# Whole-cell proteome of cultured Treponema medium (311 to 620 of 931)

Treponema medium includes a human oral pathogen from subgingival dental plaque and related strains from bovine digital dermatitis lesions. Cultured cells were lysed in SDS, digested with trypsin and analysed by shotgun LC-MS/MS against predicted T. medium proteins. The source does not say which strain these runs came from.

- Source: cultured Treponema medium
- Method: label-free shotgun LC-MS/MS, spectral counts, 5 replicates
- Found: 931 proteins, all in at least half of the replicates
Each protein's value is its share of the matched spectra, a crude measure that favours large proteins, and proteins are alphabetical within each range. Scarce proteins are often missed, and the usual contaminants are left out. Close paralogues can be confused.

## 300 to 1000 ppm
Acetyl-coenzyme A carboxylase carboxyl transferase subunit alpha (accA) [A0AA87TFQ8]; Adenine deaminase (ade) [A0AA87TF08]; Adenine phosphoribosyltransferase (apt) [A0A0B7GVQ0]; Beta sliding clamp (dnaN) [A0A0B7GV75]; Beta-ketoacyl-[acyl-carrier-protein] synthase III (fabH) [A0AA87NVR5]; Cell division protein FtsA (ftsA) [A0AA87NKH5]; 5'-nucleotidase, C-terminal domain protein (Modular protein) (FUT82_02800) [A0A0B7GW18]; Do family serine endopeptidase (FUT82_02860) [A0A0B7GXS8]; CoA transferase subunit A (FUT82_03415) [A0AAE6M768]; Flagellar filament outer layer protein FlaA (FUT82_03555) [A0A0B7GZY4]; IMP dehydrogenase (FUT82_03890) [A0A0B7H1R5]; Flavodoxin (FUT82_06030) [A0A0B7GVF8]; Cyclic nucleotide-binding domain protein (FUT82_12820) [A0A0B7H2L8]; Glycine--tRNA ligase (glyQS) [A0A0B7GZ58]; Co-chaperonin GroES (groES) [A0AA87NNR8]; Co-chaperonin GroES (groS) [A0A0B7H2J8]; DNA gyrase subunit A (gyrA) [A0AA87NPH2]; (R)-2-hydroxyglutaryl-CoA dehydratase subunit beta (hgdB) [A0A0B7GRP3]; M3 family oligoendopeptidase (HMPREF9195_00011) [A0AA87THH3]; Uncharacterized protein (HMPREF9195_00012) [A0AA87NU35]; Uridine phosphorylase (HMPREF9195_00019) [A0AA87NT45]; Ribosomal subunit interface protein (HMPREF9195_00081) [A0AA87NT90].
Transposase (putative) YhgA-like domain-containing protein (HMPREF9195_00095) [A0AA87NSU3]; Flavodoxin (HMPREF9195_00100) [A0AA87TG06]; OmpA-like domain-containing protein (HMPREF9195_00102) [A0AA87TFZ3]; Thymidine kinase (HMPREF9195_00108) [A0AA87NPE2]; Selenium metabolism protein YedF (HMPREF9195_00115) [A0AA87TG10]; ABC transporter permease (HMPREF9195_00120) [A0AA87NNZ7]; diguanylate cyclase (HMPREF9195_00133) [A0AA87THM2]; Methyl-accepting transducer domain-containing protein (HMPREF9195_00142) [A0AA87NV31]; Metallo-beta-lactamase domain-containing protein (HMPREF9195_00143) [A0AA87NWC9]; Flagellar hook-associated protein 1 (HMPREF9195_00146) [A0AA87TG18]; HD-GYP domain-containing protein (HMPREF9195_00153) [A0AA87NPG3]; Cytidine deaminase (HMPREF9195_00169) [A0AA87NP36]; Uncharacterized protein (HMPREF9195_00170) [A0AA87NSF9]; Xanthine permease (HMPREF9195_00174) [A0AA87NTC7]; DEAD/DEAH box helicase (HMPREF9195_00207) [A0AA87NS39]; Peptidase T (HMPREF9195_00208) [A0AA87NU30]; AMP-dependent synthetase/ligase domain-containing protein (HMPREF9195_00215) [A0AA87TH25]; Topo IIA-type catalytic domain-containing protein (HMPREF9195_00216) [A0AA87NT65]; DUF2764 domain-containing protein (HMPREF9195_00222) [A0AA87NRQ1]; V-type ATP synthase subunit I (HMPREF9195_00226) [A0AA87TFG3]; V-ATPase proteolipid subunit C-like domain-containing protein (HMPREF9195_00227) [A0AA87TFG6]; Methyl-accepting chemotaxis protein (HMPREF9195_00228) [A0AA87TFH6].
Methyl-accepting transducer domain-containing protein (HMPREF9195_00232) [A0AA87NN29]; PDZ domain-containing protein (HMPREF9195_00245) [A0AA87TH29]; ParB-like partition protein (HMPREF9195_00251) [A0AA87NSZ4]; AAA domain-containing protein (HMPREF9195_00252) [A0AA87NRS5]; Ferredoxin (HMPREF9195_00254) [A0AA87NU58]; Butyryl-CoA:acetate CoA-transferase (HMPREF9195_00256) [A0AA87TFH0]; 3-hydroxybutyryl-CoA dehydratase (HMPREF9195_00257) [A0AA87TFH5]; AAA domain-containing protein (HMPREF9195_00268) [A0AA87NSC0]; Glycosyl transferase family 1 domain-containing protein (HMPREF9195_00271) [A0AA87TFI0]; Asparagine synthetase domain-containing protein (HMPREF9195_00274) [A0AA87TFI8]; Polysaccharide biosynthesis protein C-terminal domain-containing protein (HMPREF9195_00276) [A0AA87NTB0]; TDP-4-keto-6-deoxy-D-glucose transaminase (HMPREF9195_00279) [A0AA87NRI5]; Pleiotropic regulatory protein (HMPREF9195_00283) [A0AA87NSC9]; Oxidoreductase (HMPREF9195_00284) [A0AA87NU73]; Alpha-D-phosphohexomutase alpha/beta/alpha domain-containing protein (HMPREF9195_00290) [A0AA87TH41]; M18 family aminopeptidase (HMPREF9195_00291) [A0AA87NTB6]; Uncharacterized protein (HMPREF9195_00292) [A0AA87NN61]; YtxH domain-containing protein (HMPREF9195_00296) [A0AA87NT15]; PQQ-binding-like beta-propeller repeat protein (HMPREF9195_00316) [A0AA87NU98]; Nicotinate phosphoribosyltransferase (HMPREF9195_00319) [A0AA87TFJ3]; FliA/WhiG family RNA polymerase sigma factor (HMPREF9195_00323) [A0AA87NTE3]; Phosphoribosyltransferase domain-containing protein (HMPREF9195_00348) [A0AA87TFJ7].
Cyclic nucleotide-binding domain-containing protein (HMPREF9195_00353) [A0AA87NTG0]; Alpha-1,4 glucan phosphorylase (HMPREF9195_00355) [A0AA87NN68]; peptidylprolyl isomerase (HMPREF9195_00363) [A0AA87TFK2]; HAMP domain-containing protein (HMPREF9195_00370) [A0AA87NNC3]; Thioredoxin reductase (HMPREF9195_00376) [A0AA87NSJ0]; Tetratricopeptide repeat protein (HMPREF9195_00379) [A0AA87TFL0]; Flagellin (HMPREF9195_00384) [A0AA87NTH9]; phenylalanine--tRNA ligase (HMPREF9195_00394) [A0AA87TFL4]; ABC transporter substrate-binding protein (HMPREF9195_00398) [A0AA87TH68]; Uncharacterized protein TP-0789 domain-containing protein (HMPREF9195_00402) [A0AA87NRQ3]; Methyl-accepting transducer domain-containing protein (HMPREF9195_00425) [A0AA87TFN5]; CarD-like/TRCF RNAP-interacting domain-containing protein (HMPREF9195_00426) [A0AA87TFP3]; Metalloprotease TldD/E C-terminal domain-containing protein (HMPREF9195_00436) [A0AA87NSM9]; Zn-dependent protease (HMPREF9195_00437) [A0AA87NUG7]; Lipoprotein (HMPREF9195_00440) [A0AA87TFP0]; 3-oxoacyl-[acyl-carrier-protein] reductase (HMPREF9195_00446) [A0AA87NNC8]; Lipoprotein (HMPREF9195_00447) [A0AA87NRS3]; FMN-binding domain-containing protein (HMPREF9195_00465) [A0AA87NTE0]; biotin carboxylase (HMPREF9195_00470) [A0AA87TFP2]; Cyclic nucleotide-binding domain-containing protein (HMPREF9195_00483) [A0AA87NUK1]; Glycine reductase complex component B alpha and beta (HMPREF9195_00487) [A0AA87TFS1]; sn-glycerol-3-phosphate transport system permease protein UgpE (HMPREF9195_00519) [A0AA87NTH1].
Autoinducer 2 aldolase (HMPREF9195_00530) [A0AA87NNM2]; ABC transporter domain-containing protein (HMPREF9195_00534) [A0AA87NTI2]; DUF5640 domain-containing protein (HMPREF9195_00540) [A0AA87TFS2]; Uncharacterized protein (HMPREF9195_00579) [A0AA87NTL1]; YbhB/YbcL family Raf kinase inhibitor-like protein (HMPREF9195_00581) [A0AA87NSX6]; Bacterial repeat domain-containing protein (HMPREF9195_00640) [A0AA87NSH9]; LysM domain-containing protein (HMPREF9195_00644) [A0AA87TFU2]; Tetratricopeptide repeat protein (HMPREF9195_00650) [A0AA87NNT1]; Transglutaminase-like domain-containing protein (HMPREF9195_00660) [A0AA87TFU8]; Outer membrane protein beta-barrel domain-containing protein (HMPREF9195_00661) [A0AA87TFW9]; Uncharacterized protein (HMPREF9195_00673) [A0AA87NUT8]; Fluoroacetyl-CoA-specific thioesterase-like domain-containing protein (HMPREF9195_00681) [A0AA87NR93]; Adenosine deaminase domain-containing protein (HMPREF9195_00683) [A0AA87NSR2]; Na+/H+ antiporter NhaC-like C-terminal domain-containing protein (HMPREF9195_00687) [A0AA87NV49]; diguanylate cyclase (HMPREF9195_00688) [A0AA87TFC7]; diguanylate cyclase (HMPREF9195_00689) [A0AA87TFB2]; Flavin reductase like domain-containing protein (HMPREF9195_00691) [A0AA87TFD9]; Sulfatase-modifying factor enzyme-like domain-containing protein (HMPREF9195_00702) [A0AA87NV59]; tyrosine ammonia-lyase (HMPREF9195_00718) [A0AA87TFD7]; 3-oxoacyl-[acyl-carrier-protein] reductase (HMPREF9195_00726) [A0AA87NRB6]; Ketosynthase family 3 (KS3) domain-containing protein (HMPREF9195_00727) [A0AA87NND1]; AAA+ ATPase domain-containing protein (HMPREF9195_00777) [A0AA87TGV9].
Phospholipid/glycerol acyltransferase domain-containing protein (HMPREF9195_00819) [A0AA87TFA3]; B3/B4 tRNA-binding domain-containing protein (HMPREF9195_00826) [A0AA87NMK3]; Anti-sigma factor antagonist (HMPREF9195_00837) [A0AA87TFB8]; Methyl-accepting chemotaxis protein (HMPREF9195_00846) [A0AA87NRC0]; Flavodoxin domain-containing protein (HMPREF9195_00870) [A0AA87NSW8]; Uncharacterized protein (HMPREF9195_00874) [A0AA87NN72]; Probable queuosine precursor transporter (HMPREF9195_00878) [A0AA87NTU5]; Inner membrane protein CreD (HMPREF9195_00891) [A0AA87NRF6]; Fructose-1,6-bisphosphatase class 3 (HMPREF9195_00893) [A0AA87NTV5]; 4-alpha-glucanotransferase (HMPREF9195_00894) [A0AA87NV42]; UDP-glucose 4-epimerase (HMPREF9195_00895) [A0AA87TFC4]; PTS EIIA type-2 domain-containing protein (HMPREF9195_00897) [A0AA87TFD1]; Glutamate synthase (NADPH), homotetrameric (HMPREF9195_00911) [A0AA87TGR8]; Capsule assembly protein Wzi (HMPREF9195_00921) [A0AA87NUU3]; Nitroreductase domain-containing protein (HMPREF9195_00928) [A0AA87NMA9]; Alcohol dehydrogenase iron-type/glycerol dehydrogenase GldA domain-containing protein (HMPREF9195_00944) [A0AA87NMD1]; Probable ATP-binding protein YbiT (HMPREF9195_00952) [A0AA87NUV7]; HD-GYP domain-containing protein (HMPREF9195_00955) [A0AA87TF75]; AAA-ATPase-like domain-containing protein (HMPREF9195_00984) [A0AA87NUX5]; ABC transporter substrate-binding protein PnrA-like domain-containing protein (HMPREF9195_01007) [A0AA87NMG1]; 4-alpha-glucanotransferase (HMPREF9195_01027) [A0AA87NR54]; SHSP domain-containing protein (HMPREF9195_01029) [A0AA87NTN6].
Efflux transporter, RND family, MFP subunit (HMPREF9195_01036) [A0AA87NSP7]; Methyl-accepting chemotaxis protein (HMPREF9195_01046) [A0AA87TF93]; Uncharacterized protein (HMPREF9195_01048) [A0AA87TFA0]; Hemerythrin-like domain-containing protein (HMPREF9195_01117) [A0AA87NMS1]; Carbamate kinase (HMPREF9195_01152) [A0AA87TGI9]; Lipoprotein (HMPREF9195_01154) [A0AA87NLY6]; Uncharacterized protein (HMPREF9195_01169) [A0AA87NLY9]; Conjugal transfer protein (HMPREF9195_01174) [A0AA87NQM9]; Thioredoxin (HMPREF9195_01176) [A0AA87NT29]; FeS assembly protein SufD (HMPREF9195_01179) [A0AA87TEX4]; Deacetylase PdaC domain-containing protein (HMPREF9195_01184) [A0AA87NS56]; ABC transporter domain-containing protein (HMPREF9195_01190) [A0AA87NQN7]; Inosine/uridine-preferring nucleoside hydrolase domain-containing protein (HMPREF9195_01193) [A0AA87NUJ0]; Ribose/galactose/methyl galactoside import ATP-binding protein (HMPREF9195_01200) [A0AA87NM07]; Uncharacterized protein TP-0789 domain-containing protein (HMPREF9195_01203) [A0AA87NMH0]; Small-conductance mechanosensitive channel (HMPREF9195_01208) [A0AA87NUJ8]; Isoprenylcysteine carboxyl methyltransferase (HMPREF9195_01209) [A0AA87TEY1]; Uncharacterized protein (HMPREF9195_01223) [A0AA87NUK7]; Uncharacterized protein (HMPREF9195_01225) [A0AA87TEY5]; PilZ domain-containing protein (HMPREF9195_01246) [A0AA87NM36]; 2Fe-2S ferredoxin-type domain-containing protein (HMPREF9195_01262) [A0AA87NM43]; ZinT domain-containing protein (HMPREF9195_01263) [A0AA87NM68].
ABC transmembrane type-1 domain-containing protein (HMPREF9195_01267) [A0AA87NQT2]; Oligopeptide transport system permease protein OppC (HMPREF9195_01268) [A0AA87NR58]; Oligopeptide/dipeptide ABC transporter, ATP-binding protein domain (HMPREF9195_01270) [A0AA87NUN2]; Signal peptide peptidase SppA, 67K type (HMPREF9195_01271) [A0AA87TF01]; Uncharacterized protein (HMPREF9195_01286) [A0AA87NUP3]; Uncharacterized protein (HMPREF9195_01290) [A0AA87TF21]; Solute-binding protein family 3/N-terminal domain-containing protein (HMPREF9195_01310) [A0AA87TET8]; Probable transcriptional regulatory protein HMPREF9195_01313 (HMPREF9195_01313) [A0AA87TEU5]; YggT family protein (HMPREF9195_01323) [A0AA87NSW9]; Outer membrane protein (HMPREF9195_01346) [A0AA87NLU8]; Sodium/glutamate symporter (HMPREF9195_01353) [A0AA87NSY3]; Uncharacterized protein (HMPREF9195_01359) [A0AA87TGH2]; Glucose-1-phosphate adenylyltransferase (HMPREF9195_01370) [A0AA87TEV3]; Uncharacterized protein (HMPREF9195_01374) [A0AA87TEP2]; SH3b domain-containing protein (HMPREF9195_01378) [A0AA87NLI9]; ABC transmembrane type-1 domain-containing protein (HMPREF9195_01392) [A0AA87NLK9]; Uncharacterized protein (HMPREF9195_01399) [A0AA87NSL4]; Lipoprotein (HMPREF9195_01400) [A0AA87NU38]; Uncharacterized protein (HMPREF9195_01401) [A0AA87TEQ8]; Hydrolyase, tartrate beta subunit/fumarate domain-containing protein, Fe-S type (HMPREF9195_01402) [A0AA87TEQ4]; YibE/F-like protein (HMPREF9195_01409) [A0AA87NPT4]; AMP-dependent synthetase/ligase domain-containing protein (HMPREF9195_01413) [A0AA87NQJ2].
Tetratricopeptide repeat protein (HMPREF9195_01420) [A0AA87TEQ9]; PDZ domain-containing protein (HMPREF9195_01421) [A0AA87TGD0]; Sodium pump decarboxylase, gamma subunit (HMPREF9195_01428) [A0AA87NQB4]; Lipoyl-binding domain-containing protein (HMPREF9195_01429) [A0AA87NQK2]; Sodium ion-translocating decarboxylase, beta subunit (HMPREF9195_01430) [A0AA87NSP9]; Ferritin (HMPREF9195_01445) [A0AA87NSR1]; Tetratricopeptide repeat protein (HMPREF9195_01450) [A0AA87TER6]; Flavodoxin-like domain-containing protein (HMPREF9195_01454) [A0AA87NLP7]; Lipoprotein (HMPREF9195_01456) [A0AA87NM63]; AMP-dependent synthetase/ligase domain-containing protein (HMPREF9195_01457) [A0AA87NRE3]; PhoU domain-containing protein (HMPREF9195_01458) [A0AA87NQD7]; protein-glutamate O-methyltransferase (HMPREF9195_01479) [A0AA87NST8]; DUF4468 domain-containing protein (HMPREF9195_01482) [A0AA87TES8]; Cyclic nucleotide-binding domain-containing protein (HMPREF9195_01483) [A0AA87TEU2]; Uncharacterized protein (HMPREF9195_01499) [A0AA87TEI0]; Glutamine-dependent NAD(+) synthetase (HMPREF9195_01503) [A0AA87NR30]; VOC domain-containing protein (HMPREF9195_01523) [A0AA87NQT1]; B3/B4 tRNA-binding domain-containing protein (HMPREF9195_01531) [A0AA87TEJ6]; Anaerobic ribonucleoside-triphosphate reductase (HMPREF9195_01533) [A0AA87NR67]; Cadherin-like beta-sandwich-like domain-containing protein (HMPREF9195_01544) [A0AA87TEJ3]; Uncharacterized protein (HMPREF9195_01549) [A0AA87NLC4]; CobQ/CobB/MinD/ParA nucleotide binding domain-containing protein (HMPREF9195_01577) [A0AA87TG75].
GGDEF domain-containing protein (HMPREF9195_01589) [A0AA87TEL5]; Uncharacterized protein (HMPREF9195_01592) [A0AA87TG80]; Cation/H+ exchanger transmembrane domain-containing protein (HMPREF9195_01599) [A0AA87NQ32]; Uncharacterized protein (HMPREF9195_01606) [A0AA87TEL7]; Uncharacterized protein (HMPREF9195_01627) [A0AA87NLZ3]; Alkyl hydroperoxide reductase C (HMPREF9195_01666) [A0AA87TEP1]; OmpA-like domain-containing protein (HMPREF9195_01671) [A0AA87NRK1]; Phospho-N-acetylmuramoyl-pentapeptide-transferase (HMPREF9195_01673) [A0AA87NLH9]; Galactokinase (HMPREF9195_01691) [A0AA87NRA7]; Tetratricopeptide repeat protein (HMPREF9195_01692) [A0AA87NT82]; Oligopeptide/dipeptide ABC transporter, ATP-binding protein domain (HMPREF9195_01697) [A0AA87TFU5]; ABC transporter domain-containing protein (HMPREF9195_01698) [A0AA87NQH4]; ABC transmembrane type-1 domain-containing protein (HMPREF9195_01700) [A0AA87NKM7]; PPM-type phosphatase domain-containing protein (HMPREF9195_01702) [A0AA87NLA9]; Anti-sigma factor antagonist (HMPREF9195_01704) [A0AA87NPH5]; Lipoprotein (HMPREF9195_01708) [A0AA87TE94]; Signal recognition particle-docking protein FtsY (HMPREF9195_01716) [A0AA87NNT8]; Methyl-accepting transducer domain-containing protein (HMPREF9195_01724) [A0AA87TEA7]; HD domain-containing protein (HMPREF9195_01765) [A0AA87NPN7]; DEAD box helicase DbpA/CsdA RNA-binding domain-containing protein (HMPREF9195_01777) [A0AA87NLF7]; Uncharacterized protein (HMPREF9195_01784) [A0AA87TEC2]; Cytochrome c-type biogenesis protein H TPR domain-containing protein (HMPREF9195_01788) [A0AA87NQN6].
peptidoglycan glycosyltransferase (HMPREF9195_01813) [A0AA87TED0]; DUF2225 domain-containing protein (HMPREF9195_01828) [A0AA87TED6]; Guanylate cyclase domain-containing protein (HMPREF9195_01844) [A0AA87TEE1]; EF-hand domain-containing protein (HMPREF9195_01865) [A0AA87NL08]; Alcohol dehydrogenase iron-type/glycerol dehydrogenase GldA domain-containing protein (HMPREF9195_01866) [A0AA87NKV4]; DegT/DnrJ/EryC1/StrS aminotransferase (HMPREF9195_01883) [A0AA87NLL1]; Chemotaxis protein CheW (HMPREF9195_01884) [A0AA87NQJ6]; NusG domain-containing protein (HMPREF9195_01886) [A0AA87NQ00]; Uncharacterized protein (HMPREF9195_01903) [A0AA87NTN0]; exo-alpha-sialidase (HMPREF9195_01908) [A0AA87TG14]; RelA/SpoT family protein (HMPREF9195_01910) [A0AA87NL38]; Histidine kinase/HSP90-like ATPase domain-containing protein (HMPREF9195_01938) [A0AA87TG24]; Nucleotidyl transferase domain-containing protein (HMPREF9195_01966) [A0AA87TEI5]; Uncharacterized protein (HMPREF9195_01967) [A0AA87TEH4]; Single-stranded DNA-binding protein (HMPREF9195_01977) [A0AA87NPZ1]; Guanylate cyclase domain-containing protein (HMPREF9195_01985) [A0AA87TE43]; Uncharacterized protein (HMPREF9195_01992) [A0AA87NQ03]; Trk system potassium uptake protein TrkA (HMPREF9195_02003) [A0AA87NKG9]; Uncharacterized protein (HMPREF9195_02007) [A0AA87NQ10]; OmpA-like domain-containing protein (HMPREF9195_02018) [A0AA87NKH6]; Tetratricopeptide repeat protein (HMPREF9195_02019) [A0AA87NKH3]; Glycoside hydrolase family 3 N-terminal domain-containing protein (HMPREF9195_02021) [A0AA87NL36].
Multidrug-efflux transporter (HMPREF9195_02028) [A0AA87TE65]; Dihydropyrimidinase (HMPREF9195_02030) [A0AA87TE55]; UPF0597 protein HMPREF9195_02031 (HMPREF9195_02031) [A0AA87TFR5]; SPFH domain-containing protein (HMPREF9195_02068) [A0AA87NQ55]; TFIIB-type zinc ribbon-containing protein (HMPREF9195_02069) [A0AA87NPD7]; DNA topoisomerase (ATP-hydrolyzing) (HMPREF9195_02075) [A0AA87TE83]; Peptidase M16C associated domain-containing protein (HMPREF9195_02076) [A0AA87TE74]; ABC transporter domain-containing protein (HMPREF9195_02079) [A0AA87NKK6]; Uncharacterized protein TP-0789 domain-containing protein (HMPREF9195_02082) [A0AA87NL71]; Phosphoribosyltransferase domain-containing protein (HMPREF9195_02090) [A0AA87TE91]; Integration host factor subunit beta (HMPREF9195_02101) [A0AA87NR92]; GerMN domain-containing protein (HMPREF9195_02105) [A0AA87TE97]; Chemotaxis protein CheY (HMPREF9195_02113) [A0AA87NQ80]; ABC transporter ATP-binding protein (HMPREF9195_02169) [A0AA87NSK5]; ABC transporter domain-containing protein (HMPREF9195_02173) [A0AA87TDZ1]; Late competence development protein ComFB (HMPREF9195_02176) [A0AA87NK69]; Peptidyl-prolyl cis-trans isomerase (HMPREF9195_02203) [A0AA87TE00]; Uncharacterized protein (HMPREF9195_02206) [A0AA87NK78]; PASTA domain-containing protein (HMPREF9195_02213) [A0AA87NNZ9]; Alanine--tRNA ligase (HMPREF9195_02221) [A0AA87TFK0]; ABC3 transporter permease protein domain-containing protein (HMPREF9195_02233) [A0AA87TE22]; FMN-binding domain-containing protein (HMPREF9195_02234) [A0AA87TE18].
ABC3 transporter permease protein domain-containing protein (HMPREF9195_02238) [A0AA87NK90]; Alanine racemase (HMPREF9195_02242) [A0AA87NPR5]; Flagellar motor switch protein FliG (HMPREF9195_02249) [A0AA87TE21]; Flagellar assembly protein FliH (HMPREF9195_02250) [A0AA87TE16]; Flagellum-specific ATP synthase (HMPREF9195_02251) [A0AA87TFL1]; AAA+ ATPase domain-containing protein (HMPREF9195_02261) [A0AA87NSS3]; HTH cro/C1-type domain-containing protein (HMPREF9195_02266) [A0AA87TE20]; ABC transporter ATP-binding protein/permease (HMPREF9195_02273) [A0AA87NPU2]; Thiol reductant ABC exporter, CydC subunit (HMPREF9195_02274) [A0AA87NP37]; Guanylate cyclase domain-containing protein (HMPREF9195_02277) [A0AA87NST4]; Glycerate dehydrogenase (HMPREF9195_02296) [A0AA87TE26]; Outer membrane-associated lipoprotein TP0453 domain-containing protein (HMPREF9195_02297) [A0AA87TFN0]; Methyl-accepting chemotaxis protein (HMPREF9195_02352) [A0AA87TDW5]; FAD:protein FMN transferase (HMPREF9195_02375) [A0AA87NNT7]; Chaperone protein HtpG (htpG) [A0A0B7GZ45]; Translation initiation factor IF-2 (infB) [A0AAE6IRQ9]; RNA-binding protein KhpB (khpB) [A0AA87TFL8]; L-lactate dehydrogenase (ldh) [A0AA87NS88]; LemA family protein (lemA) [A0A0B7H0X4]; Galactoside ABC transporter permease (mglC) [A0A0B7GQ93]; Bifunctional NAD(P)H-hydrate repair enzyme (nnrD) [A0AA87NMM3]; Oxaloacetate decarboxylase alpha chain (oadA) [A0A0B7GW12].
Oxaloacetate decarboxylase beta chain 1 (oadB) [A0A0B7GYH1]; Phosphoenolpyruvate carboxykinase (pckG) [A0A0B7H049]; Phosphoglycerate kinase (pgk) [A0A0B7GTT2]; Polyribonucleotide nucleotidyltransferase (pnp) [A0A0B7H0R7]; Peptide chain release factor 1 (prfA) [A0AA87NP85]; ribose-phosphate diphosphokinase (prs) [A0A0B7GTB7]; Ribonuclease Y (rny) [A0A0B7GVG2]; Large ribosomal subunit protein uL6 (rplF) [A0A0B7H039]; Large ribosomal subunit protein bL21 (rplU) [A0AA87NUY0]; Small ribosomal subunit protein uS2 (rpsB) [A0A0B7GX46]; Small ribosomal subunit protein uS3 (rpsC) [A0A0B7H212]; Acyl carrier protein (SAMN04487977_11194) [A0A1H9J6W6]; Protein translocase subunit SecA (secA) [A0A0B7GWA1]; Protein translocase subunit SecY (secY) [A0A0B7H034]; Probable tRNA sulfurtransferase (thiI) [A0AA87TEW9]; Threonine--tRNA ligase (thrS) [A0A0B7GZ01]; ATPase AAA (TPE_2685) [S5ZR49]; Triosephosphate isomerase (tpiA) [A0A0B7GU76]; Undecaprenyl-diphosphatase (uppP) [A0AA87TFW6]; UDP-2,3-diacetamido-2,3-dideoxy-D-glucuronate 2-epimerase (wbpI) [A0A0B7H0F6]; Putative sugar transporter subunit: ATP-binding component of ABC superfamily transporter (ycjV) [A0A0B7H0P6]; Putative 2-oxoacid-flavodoxin fused oxidoreductase:conserved protein 4Fe-4S cluster binding protein (ydbK) [A0A0B7GX55].

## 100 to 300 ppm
Leucine-rich repeat domain-containing protein (FUT82_03380) [A0A0B7GWD2]; Small ribosomal subunit protein uS4 (rpsD) [A0A0B7GZT0].